Title: Nucleoside diphosphate kinase (NME2) in Canis lupus

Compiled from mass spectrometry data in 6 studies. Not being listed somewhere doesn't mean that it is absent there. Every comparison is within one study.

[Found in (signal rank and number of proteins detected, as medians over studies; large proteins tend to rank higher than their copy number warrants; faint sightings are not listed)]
• SI-6 cells (Canis lupus familiaris with Influenza A virus) | no. 46 of 1300 (1 study)
• MDCK cells (Canis lupus familiaris with Influenza A virus) | no. 47 of 1300 (1 study)
• endothelial colony-forming cells | no. 270 of 7200 (1 study)
• MDCK cells | no. 160 of 740 (1 study)

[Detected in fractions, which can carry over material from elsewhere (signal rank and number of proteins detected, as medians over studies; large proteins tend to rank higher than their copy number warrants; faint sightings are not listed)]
• distal colon, mucus | no. 330 of 3600 (1 study)
• jejunum, mucus | no. 500 of 3500 (1 study)
• dog uterine stromal cells, extracellular vesicles | no. 410 of 2200 (1 study)
• ileum, mucus | no. 500 of 3100 (1 study)
• duodenum, mucus | no. 520 of 3300 (1 study)
• cecum, mucus | no. 490 of 2700 (1 study)
• proximal colon, mucus | no. 540 of 3200 (1 study)

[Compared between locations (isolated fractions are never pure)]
• pooled cerebrospinal fluid from dogs | SEC fraction 3 (EV-enriched) vs intact CSF | quantified only in SEC fraction 3 (n=3)
• pooled cerebrospinal fluid from dogs | SEC fraction 3 vs SEC fraction 5 | 9.7-fold higher (n=3)